s100v2 (S100 calcium binding protein V2) in Danio rerio

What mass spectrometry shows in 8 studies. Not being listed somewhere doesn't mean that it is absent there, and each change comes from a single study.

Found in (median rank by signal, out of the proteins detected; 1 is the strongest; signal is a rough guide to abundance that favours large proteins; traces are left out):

- eye — #610 of 2700 (1 study)
- heart — #470 of 1200 (1 study)
- atrium — #1100 of 5300 (1 study)
- ventricle — #1200 of 5000 (1 study)
- PAC2 cells — #1400 of 6400 (1 study)
- larval trunk — #1400 of 5700 (1 study)
- sperm — #1500 of 4700 (1 study)
- larva — #1800 of 6000 (1 study)
- liver — #2200 of 5200 (1 study)

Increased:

- zebrafish PAC2 embryonic cell line cultured cells; day 14 (stationary phase) vs day 8 (exponential phase): 2.2x (n=4)
- zebrafish PAC2 embryonic cell line cultured cells; day 28 (late stationary phase) vs day 4 (early exponential phase): 2.5x (n=3)